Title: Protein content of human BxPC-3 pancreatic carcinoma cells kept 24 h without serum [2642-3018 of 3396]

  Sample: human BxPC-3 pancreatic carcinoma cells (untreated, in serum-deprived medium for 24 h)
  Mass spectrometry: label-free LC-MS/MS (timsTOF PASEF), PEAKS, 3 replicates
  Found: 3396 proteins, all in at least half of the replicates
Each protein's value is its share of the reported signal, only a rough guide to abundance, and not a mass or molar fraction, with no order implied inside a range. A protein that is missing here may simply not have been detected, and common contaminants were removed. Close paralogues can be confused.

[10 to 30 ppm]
  AAK1 – AP2-associated protein kinase 1
  AARSD1 – Alanyl-tRNA editing protein Aarsd1
  ABHD10 – Palmitoyl-protein thioesterase ABHD10, mitochondrial
  ACAP2 – Arf-GAP with coiled-coil, ANK repeat and PH domain-containing protein 2
  ADISSP – Adipose-secreted signaling protein
  AFF4 – AF4/FMR2 family member 4
  AHCTF1 – Protein ELYS
  AKAP8 – A-kinase anchor protein 8
  ALDH2 – Aldehyde dehydrogenase, mitochondrial
  ALG5 – Dolichyl-phosphate beta-glucosyltransferase
  ANAPC5 – Anaphase-promoting complex subunit 5
  ANKRD17 – Ankyrin repeat domain-containing protein 17
  APP – Amyloid-beta precursor protein
  APPL2 – DCC-interacting protein 13-beta
  ARAP3 – Arf-GAP with Rho-GAP domain, ANK repeat and PH domain-containing protein 3
  ARHGAP17 – Rho GTPase-activating protein 17
  ARHGAP5 – Rho GTPase-activating protein 5
  ARID1A – AT-rich interactive domain-containing protein 1A
  ARID1B – AT-rich interactive domain-containing protein 1B
  ARIH2 – E3 ubiquitin-protein ligase ARIH2
  ARL3 – ADP-ribosylation factor-like protein 3
  ARMCX3 – Armadillo repeat-containing X-linked protein 3
  ARMH3 – Armadillo-like helical domain-containing protein 3
  ARPIN – Arpin
  ASH2L – Set1/Ash2 histone methyltransferase complex subunit ASH2
  ATF7 – Cyclic AMP-dependent transcription factor ATF-7
  ATG5 – Autophagy protein 5
  ATP13A1 – Endoplasmic reticulum transmembrane helix translocase
  ATR – Serine/threonine-protein kinase ATR
  AVL9 – Late secretory pathway protein AVL9 homolog
  B4GALT1 – Beta-1,4-galactosyltransferase 1
  BAZ1A – Bromodomain adjacent to zinc finger domain protein 1A
  BCKDHA – 2-oxoisovalerate dehydrogenase subunit alpha, mitochondrial
  BCKDK – Branched-chain alpha-ketoacid dehydrogenase kinase
  BCS1L – Mitochondrial chaperone BCS1
  BRAT1 – Integrator complex assembly factor BRAT1
  C1orf52 – UPF0690 protein C1orf52
  CALCOCO1 – Calcium-binding and coiled-coil domain-containing protein 1
  CASP2 – Caspase-2
  CAVIN2 – Caveolae-associated protein 2
  CBL – E3 ubiquitin-protein ligase CBL
  CCDC22 – Coiled-coil domain-containing protein 22
  CCDC50 – Coiled-coil domain-containing protein 50
  CCDC86 – Coiled-coil domain-containing protein 86
  CCDC97 – Coiled-coil domain-containing protein 97
  CCNT1 – Cyclin-T1
  CCZ1 – Vacuolar fusion protein CCZ1 homolog
  CDC16 – Cell division cycle protein 16 homolog
  CDC20 – Cell division cycle protein 20 homolog
  CDIPT – CDP-diacylglycerol--inositol 3-phosphatidyltransferase
  CDK12 – Cyclin-dependent kinase 12
  CDKN2AIP – CDKN2A-interacting protein
  CEP170 – Centrosomal protein of 170 kDa
  CFAP20 – Cilia- and flagella-associated protein 20
  CFDP1 – Craniofacial development protein 1
  CGAS – Cyclic GMP-AMP synthase
  CHMP5 – Charged multivesicular body protein 5
  CISD2 – CDGSH iron-sulfur domain-containing protein 2
  CLCC1 – Chloride channel CLIC-like protein 1
  CLPTM1 – Putative lipid scramblase CLPTM1
  CMTR2 – Cap-specific mRNA (nucleoside-2'-O-)-methyltransferase 2
  CNN3 – Calponin-3
  COG3 – Conserved oligomeric Golgi complex subunit 3
  CORO1A – Coronin-1A
  CORO7 – Coronin-7
  CRNKL1 – Crooked neck-like protein 1
  CSNK1G3 – Casein kinase I isoform gamma-3
  CTTNBP2NL – CTTNBP2 N-terminal-like protein
  CUL5 – Cullin-5
  CWC22 – Pre-mRNA-splicing factor CWC22 homolog
  CYB5A – Cytochrome b5
  CYBA – Cytochrome b-245 light chain
  CYP20A1 – Cytochrome P450 20A1
  CYP4F12 – Cytochrome P450 4F12
  DCP1A – mRNA-decapping enzyme 1A
  DCTN2 – Dynactin subunit 2
  DDX41 – Probable ATP-dependent RNA helicase DDX41
  DDX55 – ATP-dependent RNA helicase DDX55
  DERA – Deoxyribose-phosphate aldolase
  DHTKD1 – 2-oxoadipate dehydrogenase complex component E1
  DIMT1 – Dimethyladenosine transferase
  DIS3L2 – DIS3-like exonuclease 2
  DNAAF5 – Dynein axonemal assembly factor 5
  DNAJB12 – DnaJ homolog subfamily B member 12
  DNAJC9 – DnaJ homolog subfamily C member 9
  DNM1L – Dynamin-1-like protein
  DNPH1 – 5-hydroxymethyl-dUMP N-hydrolase
  DOCK1 – Dedicator of cytokinesis protein 1
  DOCK6 – Dedicator of cytokinesis protein 6
  DSG3 – Desmoglein-3
  DST – Dystonin
  DUS2 – tRNA-dihydrouridine(20) synthase [NAD(P)+]-like
  DUSP12 – Dual specificity protein phosphatase 12
  ECHDC1 – Ethylmalonyl-CoA decarboxylase
  EDC3 – Enhancer of mRNA-decapping protein 3
  EED – Polycomb protein EED
  EEF2K – Eukaryotic elongation factor 2 kinase
  EFL1 – Elongation factor-like GTPase 1
  EHHADH – Peroxisomal bifunctional enzyme
  EIF1B – Eukaryotic translation initiation factor 1b
  EIF2B5 – Translation initiation factor eIF2B subunit epsilon
  ELF1 – ETS-related transcription factor Elf-1
  ELMO3 – Engulfment and cell motility protein 3
  ELP4 – Elongator complex protein 4
  EMC8 – ER membrane protein complex subunit 8
  EPB41L1 – Band 4.1-like protein 1
  EPS15L1 – Epidermal growth factor receptor substrate 15-like 1
  ERCC2 – General transcription and DNA repair factor IIH helicase subunit XPD
  ERCC3 – General transcription and DNA repair factor IIH helicase/translocase subunit XPB
  ERGIC1 – Endoplasmic reticulum-Golgi intermediate compartment protein 1
  ERP29 – Endoplasmic reticulum resident protein 29
  EXOC7 – Exocyst complex component 7
  EXOSC4 – Exosome complex component RRP41
  FANCI – Fanconi anemia group I protein
  FASTKD5 – FAST kinase domain-containing protein 5, mitochondrial
  FCHO2 – F-BAR domain only protein 2
  FGD4 – FYVE, RhoGEF and PH domain-containing protein 4
  FILIP1L – Filamin A-interacting protein 1-like
  FKBP1A – Peptidyl-prolyl cis-trans isomerase FKBP1A
  FKBP2 – Peptidyl-prolyl cis-trans isomerase FKBP2
  FNTA – Protein farnesyltransferase/geranylgeranyltransferase type-1 subunit alpha
  FOCAD – Focadhesin
  FRMD6 – FERM domain-containing protein 6
  FTSJ3 – pre-rRNA 2'-O-ribose RNA methyltransferase FTSJ3
  FUT8 – Alpha-(1,6)-fucosyltransferase
  GAR1 – H/ACA ribonucleoprotein complex subunit 1
  GATD3 – Glutamine amidotransferase-like class 1 domain-containing protein 3, mitochondrial
  GATM – Glycine amidinotransferase, mitochondrial
  GFM2 – Ribosome-releasing factor 2, mitochondrial
  GGA2 – ADP-ribosylation factor-binding protein GGA2
  GIT1 – ARF GTPase-activating protein GIT1
  GLS – Glutaminase kidney isoform, mitochondrial
  GNAQ – Guanine nucleotide-binding protein G(q) subunit alpha
  GNS – N-acetylglucosamine-6-sulfatase
  GOLT1B – Vesicle transport protein GOT1B
  GOPC – Golgi-associated PDZ and coiled-coil motif-containing protein
  GORASP2 – Golgi reassembly-stacking protein 2
  GPATCH8 – G patch domain-containing protein 8
  GSPT2 – Eukaryotic peptide chain release factor GTP-binding subunit ERF3B
  GTF2H3 – General transcription factor IIH subunit 3
  GTF3C2 – General transcription factor 3C polypeptide 2
  HAGH – Hydroxyacylglutathione hydrolase, mitochondrial
  HARS2 – Histidine--tRNA ligase, mitochondrial
  HAUS5 – HAUS augmin-like complex subunit 5
  HEATR5B – HEAT repeat-containing protein 5B
  HELZ2 – 3'-5' exoribonuclease HELZ2
  HMG20A – High mobility group protein 20A
  HPF1 – Histone PARylation factor 1
  HSD17B11 – Estradiol 17-beta-dehydrogenase 11
  HSDL1 – Inactive hydroxysteroid dehydrogenase-like protein 1
  HSF1 – Heat shock factor protein 1
  HSPB8 – Heat shock protein beta-8
  HTATSF1 – 17S U2 SnRNP complex component HTATSF1
  IFIT1 – Antiviral innate immune response effector IFIT1
  IKBKG – NF-kappa-B essential modulator
  ILKAP – Integrin-linked kinase-associated serine/threonine phosphatase 2C
  IMPACT – Protein IMPACT
  INTS15 – Integrator complex subunit 15
  INTS9 – Integrator complex subunit 9
  IPO8 – Importin-8
  IRF2BPL – Probable E3 ubiquitin-protein ligase IRF2BPL
  ITGB5 – Integrin beta-5
  ITM2B – Integral membrane protein 2B
  ITPA – Inosine triphosphate pyrophosphatase
  ITPKC – Inositol-trisphosphate 3-kinase C
  JAG1 – Protein jagged-1
  KIF21A – Kinesin-like protein KIF21A
  KIF3A – Kinesin-like protein KIF3A
  KPNA2 – Importin subunit alpha-1
  KRAS – GTPase KRas
  KTI12 – Protein KTI12 homolog
  LAGE3 – EKC/KEOPS complex subunit LAGE3
  LAMP1 – Lysosome-associated membrane glycoprotein 1
  LARS2 – Leucine--tRNA ligase, mitochondrial
  LGALS8 – Galectin-8
  LIN7A – Protein lin-7 homolog A
  LLGL1 – Lethal(2) giant larvae protein homolog 1
  LMAN2 – Vesicular integral-membrane protein VIP36
  LRRC41 – Leucine-rich repeat-containing protein 41
  LRRC8A – Volume-regulated anion channel subunit LRRC8A
  LSM14B – Protein LSM14 homolog B
  LSS – Lanosterol synthase
  LYPLAL1 – Lysophospholipase-like protein 1
  MANF – Mesencephalic astrocyte-derived neurotrophic factor
  MAP3K4 – Mitogen-activated protein kinase kinase kinase 4
  MAP3K7 – Mitogen-activated protein kinase kinase kinase 7
  MAVS – Mitochondrial antiviral-signaling protein
  MAX – Protein max
  MCC – Colorectal mutant cancer protein
  MCMBP – Mini-chromosome maintenance complex-binding protein
  MDC1 – Mediator of DNA damage checkpoint protein 1
  MECP2 – Methyl-CpG-binding protein 2
  MED31 – Mediator of RNA polymerase II transcription subunit 31
  MED4 – Mediator of RNA polymerase II transcription subunit 4
  METTL13 – eEF1A lysine and N-terminal methyltransferase
  METTL16 – RNA N(6)-adenosine-methyltransferase METTL16
  MGME1 – Mitochondrial genome maintenance exonuclease 1
  MIDEAS – Mitotic deacetylase-associated SANT domain protein
  MIOS – GATOR2 complex protein MIOS
  MLH1 – DNA mismatch repair protein Mlh1
  MOCS2 – Molybdopterin synthase catalytic subunit
  MPHOSPH6 – M-phase phosphoprotein 6
  MRPL11 – Large ribosomal subunit protein uL11m
  MRPL17 – Large ribosomal subunit protein bL17m
  MRPL18 – Large ribosomal subunit protein uL18m
  MRPL20 – Large ribosomal subunit protein bL20m
  MRPL39 – Large ribosomal subunit protein mL39
  MRPL46 – Large ribosomal subunit protein mL46
  MRPS18B – Small ribosomal subunit protein mS40
  MRRF – Ribosome-recycling factor, mitochondrial
  MTG1 – Mitochondrial ribosome-associated GTPase 1
  MTHFD1L – Monofunctional C1-tetrahydrofolate synthase, mitochondrial
  MTHFS – 5-formyltetrahydrofolate cyclo-ligase
  MVK – Mevalonate kinase
  MYCBP2 – E3 ubiquitin-protein ligase MYCBP2
  MYD88 – Myeloid differentiation primary response protein MyD88
  NAA35 – N-alpha-acetyltransferase 35, NatC auxiliary subunit
  NACC1 – Nucleus accumbens-associated protein 1
  NADK2 – NAD kinase 2, mitochondrial
  NARS2 – Asparaginyl-tRNA synthetase
  NDUFA12 – NADH dehydrogenase [ubiquinone] 1 alpha subcomplex subunit 12
  NDUFB4 – NADH dehydrogenase [ubiquinone] 1 beta subcomplex subunit 4
  NDUFV3 – NADH dehydrogenase [ubiquinone] flavoprotein 3, mitochondrial
  NEK7 – Serine/threonine-protein kinase Nek7
  NFATC2IP – NFATC2-interacting protein
  NFIA – Nuclear factor 1 A-type
  NGDN – Neuroguidin
  NISCH – Nischarin
  NME3 – Nucleoside diphosphate kinase 3
  NME6 – Nucleoside diphosphate kinase 6
  NMI – N-myc-interactor
  NMNAT1 – Nicotinamide/nicotinic acid mononucleotide adenylyltransferase 1
  NOL10 – Nucleolar protein 10
  NOMO1 – BOS complex subunit NOMO1
  NSRP1 – Nuclear speckle splicing regulatory protein 1
  NTMT1 – N-terminal Xaa-Pro-Lys N-methyltransferase 1
  NUBP1 – Cytosolic Fe-S cluster assembly factor NUBP1
  NUP88 – Nuclear pore complex protein Nup88
  NUSAP1 – Nucleolar and spindle-associated protein 1
  OARD1 – ADP-ribose glycohydrolase OARD1
  OASL – 2'-5'-oligoadenylate synthase-like protein
  OPLAH – 5-oxoprolinase
  ORC4 – Origin recognition complex subunit 4
  P3H1 – Prolyl 3-hydroxylase 1
  PAXBP1 – PAX3- and PAX7-binding protein 1
  PCM1 – Pericentriolar material 1 protein
  PELO – Protein pelota homolog
  PGM3 – Phosphoacetylglucosamine mutase
  PGRMC2 – Membrane-associated progesterone receptor component 2
  PHC2 – Polyhomeotic-like protein 2
  PHLDB1 – Pleckstrin homology-like domain family B member 1
  PLCG2 – 1-phosphatidylinositol 4,5-bisphosphate phosphodiesterase gamma-2
  PMVK – Phosphomevalonate kinase
  PNPLA6 – Patatin-like phospholipase domain-containing protein 6
  POGZ – Pogo transposable element with ZNF domain
  POLDIP3 – Polymerase delta-interacting protein 3
  POLR1C – DNA-directed RNA polymerases I and III subunit RPAC1
  POLR1E – DNA-directed RNA polymerase I subunit RPA49
  POLR2C – DNA-directed RNA polymerase II subunit RPB3
  POLR2G – DNA-directed RNA polymerase II subunit RPB7
  PPM1F – Protein phosphatase 1F
  PPME1 – Protein phosphatase methylesterase 1
  PPOX – Protoporphyrinogen oxidase
  PPP1R10 – Serine/threonine-protein phosphatase 1 regulatory subunit 10
  PPP1R11 – E3 ubiquitin-protein ligase PPP1R11
  PPP2R1B – Serine/threonine-protein phosphatase 2A 65 kDa regulatory subunit A beta isoform
  PPP2R5A – Serine/threonine-protein phosphatase 2A 56 kDa regulatory subunit alpha isoform
  PREB – Guanine nucleotide-exchange factor SEC12
  PRKD2 – Serine/threonine-protein kinase D2
  PRORP – Mitochondrial ribonuclease P catalytic subunit
  PRPF39 – Pre-mRNA-processing factor 39
  PRRC2A – Protein PRRC2A
  PTPN6 – Tyrosine-protein phosphatase non-receptor type 6
  PTPN9 – Tyrosine-protein phosphatase non-receptor type 9
  PTPRE – Receptor-type tyrosine-protein phosphatase epsilon
  PTPRK – Receptor-type tyrosine-protein phosphatase kappa
  PUF60 – Poly(U)-binding-splicing factor PUF60
  PUM3 – Pumilio homolog 3
  PYCR3 – Pyrroline-5-carboxylate reductase 3
  RAP1A – Ras-related protein Rap-1A
  RAP1B – Ras-related protein Rap-1b
  RAP2B – Ras-related protein Rap-2b
  RBM10 – RNA-binding protein 10
  RBM17 – Splicing factor 45
  RBM27 – RNA-binding protein 27
  RFC2 – Replication factor C subunit 2
  RFC4 – Replication factor C subunit 4
  RFX1 – MHC class II regulatory factor RFX1
  RHEB – GTP-binding protein Rheb
  RHOG – Rho-related GTP-binding protein RhoG
  RILPL1 – RILP-like protein 1
  RNF149 – E3 ubiquitin-protein ligase RNF149
  RNF20 – E3 ubiquitin-protein ligase BRE1A
  RNF31 – E3 ubiquitin-protein ligase RNF31
  RPRD2 – Regulation of nuclear pre-mRNA domain-containing protein 2
  RPS27L – Ribosomal protein eS27-like
  RRAGC – Ras-related GTP-binding protein C
  RRP9 – U3 small nucleolar RNA-interacting protein 2
  SCAF1 – Splicing factor, arginine/serine-rich 19
  SCAMP2 – Secretory carrier-associated membrane protein 2
  SCCPDH – Saccharopine dehydrogenase-like oxidoreductase
  SCOC – Short coiled-coil protein
  SCRIB – Protein scribble homolog
  SDAD1 – Protein SDA1 homolog
  SEPHS2 – Selenide, water dikinase 2
  SERPINB9 – Serpin B9
  SFSWAP – Splicing factor, suppressor of white-apricot homolog
  SFXN3 – Sideroflexin-3
  SH3BGRL – Adapter SH3BGRL
  SH3GLB2 – Endophilin-B2
  SHPK – Sedoheptulokinase
  SLC12A6 – Solute carrier family 12 member 6
  SLC25A6 – ADP/ATP translocase 3
  SLC4A1AP – Kanadaptin
  SMG1 – Serine/threonine-protein kinase SMG1
  SNX18 – Sorting nexin-18
  SNX27 – Sorting nexin-27
  SOWAHC – Ankyrin repeat domain-containing protein SOWAHC
  SP100 – Nuclear autoantigen Sp-100
  SRGAP2 – SLIT-ROBO Rho GTPase-activating protein 2
  SRP9 – Signal recognition particle 9 kDa protein
  STARD10 – START domain-containing protein 10
  STK10 – Serine/threonine-protein kinase 10
  SUZ12 – Polycomb protein SUZ12
  TAF6 – Transcription initiation factor TFIID subunit 6
  TARBP1 – tRNA (guanosine(18)-2'-O)-methyltransferase TARBP1
  TARBP2 – RISC-loading complex subunit TARBP2
  TFB2M – Dimethyladenosine transferase 2, mitochondrial
  TFCP2 – Alpha-globin transcription factor CP2
  TGOLN2 – Trans-Golgi network integral membrane protein 2
  THUMPD3 – tRNA (guanine(6)-N(2))-methyltransferase THUMP3
  TIMM29 – Mitochondrial import inner membrane translocase subunit Tim29
  TJP1 – Tight junction protein 1
  TMEM165 – Putative divalent cation/proton antiporter TMEM165
  TMEM209 – Transmembrane protein 209
  TMEM70 – Transmembrane protein 70, mitochondrial
  TMLHE – Trimethyllysine dioxygenase, mitochondrial
  TNFAIP3 – Tumor necrosis factor alpha-induced protein 3
  TNS4 – Tensin-4
  TPM2 – Tropomyosin beta chain
  TPMT – Thiopurine S-methyltransferase
  TRABD – TraB domain-containing protein
  TRADD – Tumor necrosis factor receptor type 1-associated DEATH domain protein
  TRAF6 – TNF receptor-associated factor 6
  TRIM32 – E3 ubiquitin-protein ligase TRIM32
  TRIM47 – E3 ubiquitin-protein ligase TRIM47
  TRIP4 – Activating signal cointegrator 1
  TRRAP – Transformation/transcription domain-associated protein
  TTI1 – TELO2-interacting protein 1 homolog
  TXNIP – Thioredoxin-interacting protein
  TXNRD2 – Thioredoxin reductase 2, mitochondrial
  UBA3 – NEDD8-activating enzyme E1 catalytic subunit
  UBE2D3 – Ubiquitin-conjugating enzyme E2 D3
  UBE2O – (E3-independent) E2 ubiquitin-conjugating enzyme
  UBR1 – E3 ubiquitin-protein ligase UBR1
  UBR7 – Putative E3 ubiquitin-protein ligase UBR7
  UFSP2 – Ufm1-specific protease 2
  UHRF1 – E3 ubiquitin-protein ligase UHRF1
  UNG – Uracil-DNA glycosylase
  UQCC1 – Ubiquinol-cytochrome c reductase complex assembly factor 1
  UQCRQ – Cytochrome b-c1 complex subunit 8
  USP8 – Ubiquitin carboxyl-terminal hydrolase 8
  VILL – Villin-like protein
  VIRMA – Protein virilizer homolog
  VPS13A – Intermembrane lipid transfer protein VPS13A
  VPS33A – Vacuolar protein sorting-associated protein 33A
  VPS36 – Vacuolar protein-sorting-associated protein 36
  VPS37B – Vacuolar protein sorting-associated protein 37B
  WASF2 – Actin-binding protein WASF2
  WDR77 – Methylosome protein WDR77
  WRNIP1 – ATPase WRNIP1
  YES1 – Tyrosine-protein kinase Yes
  ZBTB7A – Zinc finger and BTB domain-containing protein 7A
  ZC3H4 – Zinc finger CCCH domain-containing protein 4
  ZC3HAV1L – Zinc finger CCCH-type antiviral protein 1-like
  ZNF22 – Zinc finger protein 22
  ZZEF1 – Zinc finger ZZ-type and EF-hand domain-containing protein 1